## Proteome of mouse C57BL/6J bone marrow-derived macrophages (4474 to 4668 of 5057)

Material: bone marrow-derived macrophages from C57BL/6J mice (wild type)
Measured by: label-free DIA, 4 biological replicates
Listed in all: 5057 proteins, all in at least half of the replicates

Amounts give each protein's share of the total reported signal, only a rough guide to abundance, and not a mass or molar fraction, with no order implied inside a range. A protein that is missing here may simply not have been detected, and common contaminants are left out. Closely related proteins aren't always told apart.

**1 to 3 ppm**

| gene name | name |
| --- | --- |
| Abhd10 | Palmitoyl-protein thioesterase ABHD10, mitochondrial |
| Acp5 | Tartrate-resistant acid phosphatase type 5 |
| Actr5 | Actin-related protein 5 |
| Adat3 | Probable inactive tRNA-specific adenosine deaminase-like protein 3 |
| Airim | AFG2-interacting ribosome maturation factor |
| Akap9 | A-kinase anchor protein 9 |
| Alg11 | GDP-Man:Man(3)GlcNAc(2)-PP-Dol alpha-1,2-mannosyltransferase |
| Anapc2 | Anaphase-promoting complex subunit 2 |
| Ap5m1 | AP-5 complex subunit mu-1 |
| Arhgap6 | Rho GTPase-activating protein 6 |
| Atp13a2 | Polyamine-transporting ATPase 13A2 |
| Atrn | Attractin |
| B3gat3 | Galactosylgalactosylxylosylprotein 3-beta-glucuronosyltransferase 3 |
| Borcs6 | BLOC-1-related complex subunit 6 |
| Brd8 | Bromodomain-containing protein 8 |
| C2cd5 | C2 domain-containing protein 5 |
| Carm1 | Histone-arginine methyltransferase CARM1 |
| Ccdc137 | Coiled-coil domain-containing protein 137 |
| Ccdc90b | Coiled-coil domain-containing protein 90B, mitochondrial |
| Ccnk | Cyclin-K |
| Ccnt1 | Cyclin-T1 |
| Ccz1 | Vacuolar fusion protein CCZ1 homolog |
| Cd177 | CD177 antigen |
| Cdc26 | Anaphase-promoting complex subunit CDC26 |
| Cdk7 | Cyclin-dependent kinase 7 |
| Ceacam1 | Cell adhesion molecule CEACAM1 |
| Cep250 | Centrosome-associated protein CEP250 |
| Chchd1 | Small ribosomal subunit protein mS37 |
| Chuk | Inhibitor of nuclear factor kappa-B kinase subunit alpha |
| Ciao3 | Cytosolic iron-sulfur assembly component 3 |
| Clec7a | C-type lectin domain family 7 member A |
| Cnot11 | CCR4-NOT transcription complex subunit 11 |
| Cops7b | COP9 signalosome complex subunit 7b |
| Crebbp | Histone lysine acetyltransferase CREBBP |
| Crtc2 | CREB-regulated transcription coactivator 2 |
| Cspg4 | Chondroitin sulfate proteoglycan 4 |
| Dbr1 | Lariat debranching enzyme |
| Dffa | DNA fragmentation factor subunit alpha |
| Dgke | Diacylglycerol kinase epsilon |
| Dhx8 | ATP-dependent RNA helicase DHX8 |
| Dnaaf5 | Dynein axonemal assembly factor 5 |
| Dpagt1 | UDP-N-acetylglucosamine--dolichyl-phosphate N-acetylglucosaminephosphotransferase |
| Dpp8 | Dipeptidyl peptidase 8 |
| Dusp23 | Dual specificity protein phosphatase 23 |
| Dvl2 | Segment polarity protein dishevelled homolog DVL-2 |
| Eef2k | Eukaryotic elongation factor 2 kinase |
| Eif4e2 | Eukaryotic translation initiation factor 4E type 2 |
| Ell | RNA polymerase II elongation factor ELL |
| Elp5 | Elongator complex protein 5 |
| Eno3 | Beta-enolase |
| Eogt | EGF domain-specific O-linked N-acetylglucosamine transferase |
| Ep400 | E1A-binding protein p400 |
| Extl2 | Exostosin-like 2 |
| Fam111a | Serine protease FAM111A |
| Fam20b | Glycosaminoglycan xylosylkinase |
| Fam219b | Protein FAM219B |
| Fam3a | Protein FAM3A |
| Ferry3 | FERRY endosomal RAB5 effector complex subunit 3 |
| Fez2 | Fasciculation and elongation protein zeta-2 |
| Gemin2 | Gem-associated protein 2 |
| Ggps1 | Geranylgeranyl pyrophosphate synthase |
| Glmn | Glomulin |
| Gnptab | N-acetylglucosamine-1-phosphotransferase subunits alpha/beta |
| Golga1 | Golgin subfamily A member 1 |
| Gpatch8 | G patch domain-containing protein 8 |
| Gpr84 | G-protein coupled receptor 84 |
| Gtpbp8 | GTP-binding protein 8 |
| H2-DMb1 | Class II histocompatibility antigen, M beta 1 chain |
| Havcr2 | Hepatitis A virus cellular receptor 2 homolog |
| Hmgn3 | High mobility group nucleosome-binding domain-containing protein 3 |
| Ids | Iduronate 2-sulfatase |
| Ifi211/Ifi205a | Interferon-activable protein 211 |
| Ifi35 | Interferon-induced 35 kDa protein homolog |
| Ifit2 | Interferon-induced protein with tetratricopeptide repeats 2 |
| Inpp1 | Inositol polyphosphate 1-phosphatase |
| Ints10 | Integrator complex subunit 10 |
| Ints4 | Integrator complex subunit 4 |
| Ints5 | Integrator complex subunit 5 |
| Itfg1 | T-cell immunomodulatory protein |
| Keap1 | Kelch-like ECH-associated protein 1 |
| Kif16b | Kinesin-like protein KIF16B |
| Kifbp | KIF-binding protein |
| Klhl9 | Kelch-like protein 9 |
| Ktn1 | Kinectin |
| Kyat3 | Kynurenine--oxoglutarate transaminase 3 |
| Lclat1 | Lysocardiolipin acyltransferase 1 |
| Llgl1 | Lethal(2) giant larvae protein homolog 1 |
| Lrba | Lipopolysaccharide-responsive and beige-like anchor protein |
| Lxn | Latexin |
| Lztfl1 | Leucine zipper transcription factor-like protein 1 |
| Marchf5 | E3 ubiquitin-protein ligase MARCHF5 |
| Mark3 | MAP/microtubule affinity-regulating kinase 3 |
| Mcfd2 | Multiple coagulation factor deficiency protein 2 homolog |
| Med1 | Mediator of RNA polymerase II transcription subunit 1 |
| Med6 | Mediator of RNA polymerase II transcription subunit 6 |
| Med8 | Mediator of RNA polymerase II transcription subunit 8 |
| Mertk | Tyrosine-protein kinase Mer |
| Mettl16 | RNA N(6)-adenosine-methyltransferase METTL16 |
| Micall2 | MICAL-like protein 2 |
| Mphosph6 | M-phase phosphoprotein 6 |
| Mrpl44 | Large ribosomal subunit protein mL44 |
| Mtif2 | Translation initiation factor IF-2, mitochondrial |
| Mtnd1 | NADH-ubiquinone oxidoreductase chain 1 |
| Ncapd3 | Condensin-2 complex subunit D3 |
| Ndc80 | Kinetochore protein NDC80 homolog |
| Ndufa11 | NADH dehydrogenase [ubiquinone] 1 alpha subcomplex subunit 11 |
| Nedd1 | Protein NEDD1 |
| Ngly1 | Peptide-N(4)-(N-acetyl-beta-glucosaminyl)asparagine amidase |
| Nmnat1 | Nicotinamide/nicotinic acid mononucleotide adenylyltransferase 1 |
| Noc2l | Nucleolar complex protein 2 homolog |
| Nol10 | Nucleolar protein 10 |
| Nol6 | Nucleolar protein 6 |
| Nrros | Transforming growth factor beta activator LRRC33 |
| Nsd2 | Histone-lysine N-methyltransferase NSD2 |
| Nt5dc3 | 5'-nucleotidase domain-containing protein 3 |
| Ntmt1 | N-terminal Xaa-Pro-Lys N-methyltransferase 1 |
| Nup37 | Nucleoporin Nup37 |
| Nusap1 | Nucleolar and spindle-associated protein 1 |
| Osbpl2 | Oxysterol-binding protein-related protein 2 |
| Pfkfb4 | 6-phosphofructo-2-kinase/fructose-2,6-bisphosphatase 4 |
| Phf14 | PHD finger protein 14 |
| Phpt1 | 14 kDa phosphohistidine phosphatase |
| Pip5k1a | Phosphatidylinositol 4-phosphate 5-kinase type-1 alpha |
| Pitpnc1 | Cytoplasmic phosphatidylinositol transfer protein 1 |
| Pld1 | Phospholipase D1 |
| Pnisr | Arginine/serine-rich protein PNISR |
| Polr1a | DNA-directed RNA polymerase I subunit RPA1 |
| Pop7 | Ribonuclease P protein subunit p20 |
| Prc1 | Protein regulator of cytokinesis 1 |
| Prim1 | DNA primase small subunit |
| Prpf18 | Pre-mRNA-splicing factor 18 |
| Ptpro | Receptor-type tyrosine-protein phosphatase O |
| Pus7 | Pseudouridylate synthase 7 homolog |
| Q3U6N9 | UPF0488 protein C8orf33 homolog |
| Rab7b | Ras-related protein Rab-7b |
| Rb1cc1 | RB1-inducible coiled-coil protein 1 |
| Relb | Transcription factor RelB |
| Rgs18 | Regulator of G-protein signaling 18 |
| Riok1 | Serine/threonine-protein kinase RIO1 |
| Rlim | E3 ubiquitin-protein ligase RLIM |
| Rnf25 | E3 ubiquitin-protein ligase RNF25 |
| Rps6kb1 | Ribosomal protein S6 kinase beta-1 |
| Rsrc1 | Serine/Arginine-related protein 53 |
| Rsrc2 | Arginine/serine-rich coiled-coil protein 2 |
| Rtn4ip1 | NAD(P)H oxidoreductase RTN4IP1, mitochondrial |
| Rubcn | Run domain Beclin-1-interacting and cysteine-rich domain-containing protein |
| Sdf4 | 45 kDa calcium-binding protein |
| Sepsecs | O-phosphoseryl-tRNA(Sec) selenium transferase |
| Setd7 | Histone-lysine N-methyltransferase SETD7 |
| Sh3pxd2a | SH3 and PX domain-containing protein 2A |
| Sirt7 | NAD-dependent protein deacetylase sirtuin-7 |
| Slc25a30 | Kidney mitochondrial carrier protein 1 |
| Slc25a32 | Solute carrier family 25 member 32 |
| Slc2a1 | Solute carrier family 2, facilitated glucose transporter member 1 |
| Slc9a1 | Sodium/hydrogen exchanger 1 |
| Slu7 | Pre-mRNA-splicing factor SLU7 |
| Smc1b | Structural maintenance of chromosomes protein 1B |
| Snx20 | Sorting nexin-20 |
| Spin1 | Spindlin-1 |
| Spout1 | 28S rRNA (uridine-N(3))-methyltransferase |
| Stim2 | Stromal interaction molecule 2 |
| Stn1 | CST complex subunit STN1 |
| Suds3 | Sin3 histone deacetylase corepressor complex component SDS3 |
| Tacc3 | Transforming acidic coiled-coil-containing protein 3 |
| Taok2 | Serine/threonine-protein kinase TAO2 |
| Tceanc2 | Transcription elongation factor A N-terminal and central domain-containing protein 2 |
| Tex2 | Testis-expressed protein 2 |
| Thap11 | THAP domain-containing protein 11 |
| Tjap1 | Tight junction-associated protein 1 |
| Tk1 | Thymidine kinase, cytosolic |
| Tlr4 | Toll-like receptor 4 |
| Tmed1 | Transmembrane emp24 domain-containing protein 1 |
| Tmem175 | Endosomal/lysosomal proton channel TMEM175 |
| Tmem176b | Transmembrane protein 176B |
| Tmem87a | Transmembrane protein 87A |
| Top3b | DNA topoisomerase 3-beta-1 |
| Tor1a | Torsin-1A |
| Tpcn1 | Two pore calcium channel protein 1 |
| Trabd | TraB domain-containing protein |
| Tsr2 | Pre-rRNA-processing protein TSR2 homolog |
| Tut1 | Speckle targeted PIP5K1A-regulated poly(A) polymerase |
| Txn2 | Thioredoxin, mitochondrial |
| Unc119b | Protein unc-119 homolog B |
| Uqcc5 | Ubiquinol-cytochrome c reductase complex assembly factor 5 |
| Usp30 | Ubiquitin carboxyl-terminal hydrolase 30 |
| Vamp4 | Vesicle-associated membrane protein 4 |
| Vps50 | Syndetin |
| Wrnip1 | ATPase WRNIP1 |
| Zc3h3 | Zinc finger CCCH domain-containing protein 3 |
| Zdhhc13 | Palmitoyltransferase ZDHHC13 |
| Zfyve26 | Zinc finger FYVE domain-containing protein 26 |
| Znf24 | Zinc finger protein 24 |
| Znf516 | Zinc finger protein 516 |
| Zscan26 | Zinc finger and SCAN domain-containing protein 26 |
| Zw10 | Centromere/kinetochore protein zw10 homolog |